== Proteins in the postsynaptic density fraction of the common marmoset (Callithrix jacchus) cerebellum, pooled across postnatal ages (rows 1–255 of 4592) ==

The postsynaptic density is a dense protein assembly beneath the membrane of excitatory synapses that anchors receptors, scaffolds and signalling enzymes. Cerebella from marmosets aged from birth to two years were homogenised and taken through a short centrifugation and Triton X-100 extraction, which gives a detergent-insoluble, PSD-enriched pellet. Material from all ages is pooled here, and proteins are ranked by spectral counts, which favour large proteins.

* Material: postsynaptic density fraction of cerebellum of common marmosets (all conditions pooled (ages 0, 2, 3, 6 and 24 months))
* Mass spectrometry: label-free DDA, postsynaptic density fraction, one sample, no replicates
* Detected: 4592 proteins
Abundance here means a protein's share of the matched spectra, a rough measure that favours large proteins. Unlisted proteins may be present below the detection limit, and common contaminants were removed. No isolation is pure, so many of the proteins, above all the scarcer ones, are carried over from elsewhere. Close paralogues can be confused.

gi532292072 (spectrin alpha chain, non-erythrocytic 1 isoform 2): 1.1%; gi1060949316 (myelin basic protein): 0.85%; gi1060952217 (spectrin beta chain, non-erythrocytic 1 isoform X1): 0.79%; gi296210094 (actin, cytoplasmic 1-like): 0.72%; gi532446661 (cytoplasmic dynein 1 heavy chain 1): 0.64%; gi675702965 (spectrin beta chain, non-erythrocytic 2 isoform X2): 0.57%; gi532523508 (ankyrin-2 isoform 1): 0.52%; gi1060954285 (LOW QUALITY PROTEIN: protein bassoon): 0.52%; gi532437489 (2',3'-cyclic-nucleotide 3'-phosphodiesterase): 0.51%; gi1060994915 (myosin-10 isoform X4): 0.49%; gi1060955933 (LOW QUALITY PROTEIN: plectin): 0.49%; gi675654870 (nesprin-1 isoform X7): 0.48%; gi1060954907 (inositol 1,4,5-trisphosphate receptor type 1 isoform X2): 0.42%; gi532447223 (hexokinase-1 isoform HKI): 0.41%; gi390466812 (LOW QUALITY PROTEIN: protein piccolo): 0.41%; gi532452937 (tubulin beta chain): 0.39%; gi296194378 (LOW QUALITY PROTEIN: microtubule-associated protein 1B): 0.39%.
gi296236267 (ADP/ATP translocase 2): 0.39%; gi675659214 (clathrin heavy chain 1 isoform X1): 0.39%; gi532349503 (microtubule-actin cross-linking factor 1 isoform a): 0.33%; gi532513158 (unconventional myosin-Va isoform 2): 0.3%; gi532438497 (microtubule-associated protein 1A): 0.28%; gi296220295 (voltage-dependent anion-selective channel protein 2 isoform X1): 0.28%; gi1060964201 (voltage-dependent anion-selective channel protein 1): 0.28%; gi1060935888 (dynamin-1 isoform X1): 0.28%; gi1060937228 (myosin-9): 0.28%; gi296205655 (tubulin alpha-4A chain): 0.27%; gi675665262 (NADH-ubiquinone oxidoreductase 75 kDa subunit, mitochondrial isoform X1): 0.27%; gi532513250 (spectrin beta chain, erythrocytic isoform a): 0.27%; gi1060960563 (sodium/potassium-transporting ATPase subunit alpha-2): 0.27%; gi532517813 (contactin-1 isoform 1 precursor): 0.26%; gi532519378 (ankyrin-3 isoform 1): 0.24%; gi675716768 (ATP synthase subunit alpha, mitochondrial): 0.24%; gi675686640 (creatine kinase U-type, mitochondrial): 0.23%.
gi532506597 (1-phosphatidylinositol 4,5-bisphosphate phosphodiesterase beta-4 isoform a): 0.23%; gi296190669 (tenascin isoform X1): 0.23%; gi296209060 (septin-7 isoform X1): 0.23%; gi532504008 (glial fibrillary acidic protein isoform 1): 0.22%; gi532338315 (SH3 and multiple ankyrin repeat domains protein 1): 0.22%; gi296214014 (dmX-like protein 2 isoform X2): 0.22%; gi675653092 (LOW QUALITY PROTEIN: dystonin): 0.22%; gi1060954212 (cytochrome b-c1 complex subunit 1, mitochondrial isoform X1): 0.21%; gi675672393 (2-oxoglutarate dehydrogenase, mitochondrial isoform X2): 0.21%; gi532444143 (mitochondrial inner membrane protein isoform 3): 0.21%; gi1060950529 (band 4.1-like protein 3 isoform X6): 0.2%; gi1060950304 (voltage-dependent anion-selective channel protein 3 isoform X1): 0.2%; gi532444837 (splicing factor, proline- and glutamine-rich): 0.2%; gi390479710 (LOW QUALITY PROTEIN: synapsin-1): 0.2%; gi296236083 (myelin proteolipid protein isoform X1): 0.2%; gi532215209 (AP-2 complex subunit alpha-1 isoform 2): 0.19%; gi1060998242 (SRC kinase signaling inhibitor 1 isoform X4): 0.19%.
gi675659488 (AP-2 complex subunit beta isoform X1): 0.19%; gi296224331 (trifunctional enzyme subunit alpha, mitochondrial): 0.19%; gi675694793 (heat shock cognate 71 kDa protein isoform X1): 0.18%; gi532450051 (dynamin-like 120 kDa protein, mitochondrial isoform 7): 0.18%; gi675761661 (sodium/potassium-transporting ATPase subunit alpha-3 isoform X1): 0.18%; gi532346675 (myosin-14 isoform 2): 0.18%; gi532218959 (unconventional myosin-XVIIIa isoform a): 0.18%; gi1060944868 (SH3 and multiple ankyrin repeat domains protein 2): 0.18%; gi532513530 (dedicator of cytokinesis protein 9 isoform a): 0.18%; gi1061009740 (guanine nucleotide-binding protein G(I)/G(S)/G(T) subunit beta-1): 0.18%; gi1060963630 (LOW QUALITY PROTEIN: protocadherin Fat 2): 0.17%; gi1061018738 (LOW QUALITY PROTEIN: ATP synthase subunit beta, mitochondrial): 0.17%; gi1060986858 (LOW QUALITY PROTEIN: regulating synaptic membrane exocytosis protein 1): 0.16%; gi1060959175 (tenascin-R isoform X1): 0.16%; gi296204532 (calcium-binding mitochondrial carrier protein Aralar1 isoform X1): 0.16%; gi532284634 (microtubule-associated protein 2 isoform 1): 0.16%; gi675752696 (Golgi apparatus protein 1): 0.15%.
gi1061016735 (disco-interacting protein 2 homolog B isoform X1): 0.15%; gi675696856 (microtubule-associated protein 6): 0.15%; gi532522516 (cytoplasmic FMR1-interacting protein 2): 0.14%; gi1060979668 (calcium/calmodulin-dependent protein kinase type II subunit delta isoform X24): 0.14%; gi1060939751 (kinectin): 0.14%; gi1061000445 (sacsin): 0.14%; gi296229794 (dynamin-3 isoform X3): 0.14%; gi675722722 (rho guanine nucleotide exchange factor 33 isoform X1): 0.14%; gi1060966133 (brain acid soluble protein 1): 0.14%; gi1060941385 (neural cell adhesion molecule 1): 0.14%; gi675714120 (PH and SEC7 domain-containing protein 3 isoform X2): 0.14%; gi532273108 (septin-9 isoform b): 0.14%; gi296230595 (SLIT-ROBO Rho GTPase-activating protein 2 isoform X1): 0.14%; gi532515286 (cytoskeleton-associated protein 5 isoform a): 0.14%; gi532214265 (2-oxoglutarate dehydrogenase-like, mitochondrial isoform a): 0.13%; gi296209967 (dihydrolipoyl dehydrogenase, mitochondrial isoform X1): 0.13%; gi296193836 (lamin-B1): 0.13%.
gi1060949795 (neurofilament medium polypeptide isoform X1): 0.13%; gi1060992206 (1-phosphatidylinositol 4,5-bisphosphate phosphodiesterase beta-1): 0.13%; gi532508502 (V-type proton ATPase catalytic subunit A): 0.13%; gi296190870 (syntaxin-binding protein 1 isoform X2): 0.13%; gi296229450 (NADH dehydrogenase [ubiquinone] iron-sulfur protein 2, mitochondrial): 0.13%; gi1060958627 (CLIP-associating protein 2): 0.13%; gi296219728 (cytochrome b-c1 complex subunit 2, mitochondrial isoform X1): 0.13%; gi1060950259 (ankyrin-1 isoform X1): 0.13%; gi1060981074 (septin-11 isoform X2): 0.13%; gi1061000740 (protein furry homolog): 0.13%; gi675650424 (alpha-adducin isoform X5): 0.13%; gi675757367 (heterogeneous nuclear ribonucleoprotein M isoform X1): 0.13%; gi296218952 (NADH dehydrogenase [ubiquinone] flavoprotein 1, mitochondrial isoform X1): 0.13%; gi675767727 (non-POU domain-containing octamer-binding protein): 0.13%; gi532523946 (guanine nucleotide-binding protein G(o) subunit alpha isoform b): 0.13%; gi675763884 (protein kinase C gamma type): 0.13%; gi532446003 (WD repeat-containing protein 7 isoform 1): 0.13%.
gi532524258 (vesicle-fusing ATPase): 0.12%; gi296195985 (glutamate receptor ionotropic, delta-2): 0.12%; gi675729039 (pyruvate dehydrogenase E1 component subunit beta, mitochondrial): 0.12%; gi675749019 (neurofascin isoform X1): 0.12%; gi1061016038 (ELKS/Rab6-interacting/CAST family member 1 isoform X1): 0.12%; gi675637288 (heterogeneous nuclear ribonucleoprotein K isoform X1): 0.12%; gi675659568 (unconventional myosin-Id isoform X1): 0.12%; gi675653306 (LOW QUALITY PROTEIN: unconventional myosin-VI): 0.12%; gi1060958789 (catenin beta-1): 0.12%; gi296194181 (LOW QUALITY PROTEIN: versican core protein): 0.12%; gi675672750 (heterogeneous nuclear ribonucleoproteins A2/B1 isoform X1): 0.12%; gi532524094 (contactin-associated protein 1 precursor): 0.12%; gi296192860 (stress-70 protein, mitochondrial): 0.12%; gi532524566 (plasma membrane calcium-transporting ATPase 2 isoform 1): 0.12%; gi1060943855 (LOW QUALITY PROTEIN: neuroblast differentiation-associated protein AHNAK-like): 0.12%; gi296221730 (neurofilament light polypeptide): 0.12%; gi167045819 (filamin A, alpha isoform 2 (predicted)): 0.12%.
gi390467193 (staphylococcal nuclease domain-containing protein 1): 0.12%; gi675723886 (trifunctional enzyme subunit beta, mitochondrial): 0.11%; gi532523478 (nck-associated protein 1 isoform 2): 0.11%; gi1060948034 (actin-binding LIM protein 1 isoform X6): 0.11%; gi675713556 (dihydropyrimidinase-related protein 2): 0.11%; gi296201052 (14-3-3 protein epsilon isoform X1): 0.11%; gi675656283 (LOW QUALITY PROTEIN: ribosome-binding protein 1): 0.11%; gi532346167 (intersectin-1 isoform ITSN-l): 0.11%; gi532518576 (ATPase family AAA domain-containing protein 3A isoform 2): 0.11%; gi380848769 (myelin-oligodendrocyte glycoprotein isoform 1 precursor): 0.11%; gi1060971227 (LOW QUALITY PROTEIN: spectrin beta chain, non-erythrocytic 4): 0.11%; gi532452181 (LIM and calponin homology domains-containing protein 1 isoform a): 0.11%; gi532521562 (voltage-dependent calcium channel subunit alpha-2/delta-1 precursor): 0.11%; gi296221128 (alpha-internexin): 0.11%; gi532348893 (septin-5 isoform 1): 0.11%; gi675668401 (F-actin-capping protein subunit beta isoform X4): 0.11%; gi296212344 (T-complex protein 1 subunit beta isoform X1): 0.11%.
gi532438335 (leucine-rich PPR motif-containing protein, mitochondrial precursor): 0.11%; gi296224700 (AP-2 complex subunit mu isoform X1): 0.11%; gi532448921 (band 4.1-like protein 1 isoform c): 0.11%; gi532516954 (catenin alpha-2 isoform 1): 0.11%; gi296194937 (T-complex protein 1 subunit epsilon): 0.11%; gi296206317 (probable G-protein coupled receptor 158): 0.11%; gi296229583 (ATP-dependent RNA helicase A isoform X1): 0.11%; gi1061020067 (pyruvate dehydrogenase E1 component subunit alpha, somatic form, mitochondrial): 0.11%; gi296226401 (mitochondrial import receptor subunit TOM70): 0.11%; gi675660928 (V-type proton ATPase 116 kDa subunit a isoform X7): 0.11%; gi1060940691 (LOW QUALITY PROTEIN: serine/threonine-protein kinase MRCK beta): 0.11%; gi1060969642 (T-complex protein 1 subunit theta isoform X3): 0.11%; gi296223516 (dynactin subunit 1 isoform X1): 0.11%; gi675714064 (V-type proton ATPase subunit B, brain isoform): 0.11%; gi675775484 (LOW QUALITY PROTEIN: X-ray repair cross-complementing protein 6): 0.11%; gi296208769 (adenosylhomocysteinase 2 isoform X1): 0.11%; gi532289694 (A-kinase anchor protein 12 isoform 1): 0.11%.
gi1060954170 (microtubule-associated protein 4 isoform X2): 0.11%; gi532338430 (lamin-B2): 0.1%; gi296206226 (vimentin): 0.1%; gi675666542 (septin-2 isoform X1): 0.1%; gi532282726 (catenin delta-2): 0.1%; gi675747993 (serine/threonine-protein kinase MRCK alpha isoform X9): 0.1%; gi296219856 (elongation factor Tu, mitochondrial isoform X1): 0.1%; gi296223552 (T-complex protein 1 subunit eta isoform X1): 0.1%; gi1060945216 (disks large homolog 2 isoform X8): 0.1%; gi1060955676 (transgelin-3): 0.1%; gi1060947891 (gamma-adducin isoform X3): 0.1%; gi296211243 (prohibitin-2): 0.1%; gi532208001 (NADH dehydrogenase [ubiquinone] 1 alpha subcomplex subunit 10, mitochondrial precursor): 0.1%; gi296229176 (T-complex protein 1 subunit gamma isoform X1): 0.1%; gi1060964233 (septin-8 isoform X2): 0.1%; gi675682353 (phosphate carrier protein, mitochondrial isoform X2): 0.1%; gi296224457 (ATP-dependent RNA helicase DDX1): 0.1%.
gi532288616 (formin-like protein 2): 0.1%; gi296202196 (fructose-bisphosphate aldolase C): 0.1%; gi532510754 (lethal(2) giant larvae protein homolog 1): 0.099%; gi675664919 (60 kDa heat shock protein, mitochondrial): 0.099%; gi296199555 (T-complex protein 1 subunit alpha): 0.099%; gi296194659 (NAD(P) transhydrogenase, mitochondrial): 0.099%; gi296200179 (synaptosomal-associated protein 25 isoform X1): 0.097%; gi296208963 (sodium/potassium-transporting ATPase subunit alpha-1): 0.097%; gi296221330 (eukaryotic translation initiation factor 3 subunit A): 0.095%; gi675676039 (receptor-type tyrosine-protein phosphatase zeta isoform X1): 0.095%; gi675677370 (NADH dehydrogenase [ubiquinone] 1 alpha subcomplex subunit 9, mitochondrial): 0.094%; gi675640589 (phosphatidylinositol 4-kinase alpha): 0.093%; gi1060933163 (FERM, RhoGEF and pleckstrin domain-containing protein 1 isoform X1): 0.093%; gi1061013343 (calcium/calmodulin-dependent protein kinase type II subunit beta isoform X1): 0.093%; gi296189791 (tight junction protein ZO-2 isoform X2): 0.093%; gi296228277 (glyceraldehyde-3-phosphate dehydrogenase): 0.092%; gi675671819 (elongation factor 1-alpha 1): 0.092%.
gi1060985082 (heat shock 70 kDa protein 1A isoform X2): 0.092%; gi532209105 (huntingtin-interacting protein 1 isoform 1): 0.092%; gi532343273 (alpha-actinin-4): 0.092%; gi1060941356 (dihydrolipoyllysine-residue acetyltransferase component of pyruvate dehydrogenase complex, mitochondrial): 0.091%; gi390479673 (ATP-dependent RNA helicase DDX3X isoform X1): 0.091%; gi1060937427 (aconitate hydratase, mitochondrial): 0.091%; gi1060962330 (LOW QUALITY PROTEIN: triple functional domain protein): 0.091%; gi1060943976 (1-phosphatidylinositol 4,5-bisphosphate phosphodiesterase beta-3): 0.091%; gi1060972304 (tubulin beta-4A chain): 0.09%; gi390470649 (sn1-specific diacylglycerol lipase alpha): 0.09%; gi675654311 (band 4.1-like protein 2 isoform X1): 0.09%; gi675772390 (myosin phosphatase Rho-interacting protein isoform X1): 0.09%; gi296236921 (60S ribosomal protein L3): 0.09%; gi1060998022 (prohibitin): 0.09%; gi532343133 (peripheral plasma membrane protein CASK isoform 3): 0.089%; gi532215947 (tight junction protein ZO-1 isoform a): 0.089%; gi1060934952 (transitional endoplasmic reticulum ATPase): 0.089%.
gi532506525 (glycogen phosphorylase, muscle form isoform 1): 0.089%; gi532291164 (brevican core protein isoform 1 precursor): 0.089%; gi532340165 (brain-specific angiogenesis inhibitor 1-associated protein 2 isoform 1): 0.088%; gi675641496 (probable ATP-dependent RNA helicase DDX17 isoform X1): 0.088%; gi532291188 (AP-2 complex subunit alpha-2 isoform 2): 0.088%; gi390467977 (synaptotagmin-1 isoform X1): 0.088%; gi296211574 (tubulin alpha-1A chain): 0.088%; gi532447777 (sarcoplasmic/endoplasmic reticulum calcium ATPase 2 isoform b): 0.088%; gi675664329 (kinesin heavy chain): 0.087%; gi296208534 (60S ribosomal protein L5 isoform X1): 0.087%; gi532342533 (metabotropic glutamate receptor 1 isoform alpha precursor): 0.086%; gi296234514 (serine/threonine-protein phosphatase 2A 65 kDa regulatory subunit A alpha isoform): 0.086%; gi1060954174 (putative ATP-dependent RNA helicase DHX30 isoform X2): 0.086%; gi532443013 (glycerol-3-phosphate dehydrogenase, mitochondrial precursor): 0.085%; gi532519572 (drebrin isoform a): 0.085%; gi532287088 (heterogeneous nuclear ribonucleoprotein U isoform a): 0.085%; gi532345905 (heterogeneous nuclear ribonucleoprotein A1 isoform a): 0.085%.
gi532518556 (IQ motif and SEC7 domain-containing protein 2 isoform 1): 0.084%; gi675753462 (cytochrome c oxidase subunit 4 isoform 1, mitochondrial): 0.084%; gi296220012 (syntaxin-1B): 0.084%; gi296222181 (AFG3-like protein 2 isoform X1): 0.084%; gi296223606 (beta-adducin): 0.084%; gi532516114 (AP2-associated protein kinase 1): 0.084%; gi1061014828 (dihydrolipoyllysine-residue succinyltransferase component of 2-oxoglutarate dehydrogenase complex, mitochondrial): 0.084%; gi675737987 (LOW QUALITY PROTEIN: heat shock protein HSP 90-alpha-like): 0.084%; gi1061007157 (nucleolin): 0.084%; gi532509114 (cytoskeleton-associated protein 4): 0.084%; gi532513710 (SLIT-ROBO Rho GTPase-activating protein 3 isoform b): 0.084%; gi1060970825 (voltage-dependent P/Q-type calcium channel subunit alpha-1A, partial): 0.083%; gi296223756 (T-complex protein 1 subunit delta): 0.083%; gi532445345 (tRNA-splicing ligase RtcB homolog): 0.083%; gi1060974007 (epidermal growth factor receptor substrate 15-like 1 isoform X1): 0.083%; gi532448065 (ezrin): 0.083%; gi532521182 (X-ray repair cross-complementing protein 5): 0.083%.
gi1060973926 (protein unc-13 homolog A): 0.082%; gi675757345 (NADH dehydrogenase [ubiquinone] 1 alpha subcomplex subunit 7): 0.082%; gi1060955115 (LOW QUALITY PROTEIN: synapsin-2): 0.082%; gi532444537 (sorting and assembly machinery component 50 homolog): 0.081%; gi1060989590 (afadin isoform X1): 0.081%; gi1060931802 (neuronal-specific septin-3): 0.081%; gi532218439 (polyadenylate-binding protein 1): 0.08%; gi532448201 (plakophilin-4 isoform a): 0.08%; gi532510456 (serine/threonine-protein kinase TAO1 isoform 1): 0.08%; gi296202300 (mitochondrial 2-oxoglutarate/malate carrier protein isoform X2): 0.08%; gi1060960517 (LOW QUALITY PROTEIN: spectrin alpha chain, erythrocytic 1): 0.08%; gi532444971 (talin-2): 0.08%; gi675753928 (LOW QUALITY PROTEIN: tubulin beta-3 chain-like): 0.079%; gi390470016 (40S ribosomal protein S3): 0.079%; gi296194502 (kinesin-like protein KIF2A isoform X1): 0.079%; gi1060961953 (ryanodine receptor 2): 0.079%; gi675646721 (succinate dehydrogenase [ubiquinone] flavoprotein subunit, mitochondrial): 0.079%.

The top of the list is dominated by large cytoskeletal and scaffold proteins such as spectrins, ankyrins, plectin and dynein heavy chain, together with SHANK1. The IP3 receptor type 1, abundant in Purkinje cells, and GFAP, found in cerebellar Bergmann glia and astrocytes, rank high, consistent with the cerebellar origin. This fast preparation is fairly crude: myelin proteins (myelin basic protein, CNPase, proteolipid protein), mitochondrial carriers and the presynaptic active-zone proteins bassoon and piccolo are also prominent.